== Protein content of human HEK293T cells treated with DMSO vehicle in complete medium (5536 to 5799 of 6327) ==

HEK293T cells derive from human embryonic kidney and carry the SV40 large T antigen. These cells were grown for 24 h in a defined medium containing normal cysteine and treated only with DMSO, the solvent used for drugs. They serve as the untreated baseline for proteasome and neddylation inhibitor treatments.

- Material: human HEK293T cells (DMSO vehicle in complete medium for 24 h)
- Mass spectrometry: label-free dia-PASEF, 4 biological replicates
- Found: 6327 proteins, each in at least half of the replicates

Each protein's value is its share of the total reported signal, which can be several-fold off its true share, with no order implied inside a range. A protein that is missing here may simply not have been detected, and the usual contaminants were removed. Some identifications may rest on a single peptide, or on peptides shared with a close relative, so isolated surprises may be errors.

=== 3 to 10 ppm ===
ABHD12; ABITRAM; ACAD9; ACOT6; ACY1; ANKFY1; ANKRD28; AP3M1; APBB2; ARFGEF1; ARHGAP10; ARHGAP32; ARHGAP39; ARMC9.
ARSB; ASF1A; ATE1; ATG5; ATP5MF; ATP5PB; ATP6V1D; BET1; BLZF1; BMPR1A; BNIP3L; BTBD10; C18orf21; C2orf76.
CAMKK2; CAMLG; CANT1; CAPG; CASP2; CASP6; CCDC14; CCDC181; CDC14A; CDC25A; CDC45; CDCA7L; CDK5RAP3; CDKN1C.
CDT1; CENPB; CHID1; CIB1; CNOT10; COG1; COG3; COL2A1; COMMD10; COMMD2; COMMD4; CRYZ; CTPS2; DBT.
DGCR2; DHRS7; DLG5; DMTF1; EFCAB2; EGFL7; EMC4; EPCAM; EPHX1; ERBB2; ERC2; ERI3; ESYT2; EXOC1.
EXOC5; FAM241A; FAM241B; FAM83G; FBXO28; FBXO38; FBXW7; FHIP1B; FMC1; FRAT2; FZD6; GAN; GAS2L3; GLG1.
GLMP; GMPPA; GNA13; GNE; GPX4; GRIP1; GSK3B; GUSB; GYG2; HACD3; HEATR6; HMG20B; IAH1; ID3.
IDH3B; IFFO1; IFRD2; IFT57; IMP3; IMPACT; INTS4; IQCB1; JADE1; KIF5C; KLF4; L3MBTL3; LAMTOR2; LIMCH1.
LIPA; LZTS3; MAD2L1BP; MAF1; MAML2; MDFIC; MED25; MEN1; METTL13; MGST2; MINDY2; MN1; MOGS; MORC2.
MORC4; MRPL4; MRPL9; MSL2; MSRB1; MTOR; MYNN; NADK2; NCKIPSD; NCOA4; NDUFB9; NDUFC2; NDUFV1; NEDD4L.
NET1; NME7; NUF2; OVCA2; PCDH7; PCDH9; PCNX3; PDE6D; PHF20L1; PHLPP1; PIAS3; PIBF1; PLAG1; PLCE1.
PLEKHA7; PMM1; POLDIP2; POLR1A; POLR1B; PPP1R15B; PPP1R1A; PPP1R21; PPP1R37; PPP2R5A; PPTC7; PRAG1; PREB; PRKAA2.
PRUNE1; PSME4; PSTPIP2; RAB3IP; RAD54L2; RALGAPA1; RALGAPB; RAPGEF2; RBM23; RDH11; RGPD5; RNF14; RNF6; RPS6KA1.
SAC3D1; SALL3; SARS2; SAV1; SCYL3; SEC11A; SELENBP1; SEMA6A; SERINC3; SFXN2; SHCBP1; SHOC2; SIX1; SKIC3.
SKP2; SLC25A4; SMARCD2; SMCR8; SOWAHC; SOX4; SOX7; SPAST; SPCS3; SPRYD7; SPTBN2; STAG1; STAT5B; STBD1.
STOX2; STXBP3; SYDE1; TADA2B; TAF1; TASP1; TCAF1; TGFBR3; TM9SF1; TM9SF4; TMCC1; TMED1; TMEM87A; TMX3.
TOGARAM1; TONSL; TRAPPC2L; TRIM27; TRMT2A; TRO; TSEN34; TTC19; TTC27; TTI2; TXNDC15; TYRO3; UBE2E3; UNC119.
USP31; UTP4; VKORC1L1; VMA12; VPS45; WDFY1; WDR41; WDR89; XPA; ZBTB40; ZC3H7A; ZIC3; ZKSCAN3; ZNF124.
ZNF142; ZNF219; ZNF460.

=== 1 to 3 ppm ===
AGTPBP1; ATG7; C19orf47; ITGB1BP1; MPDU1; PPARGC1B; UBE4A; ZNF121; ZSCAN25.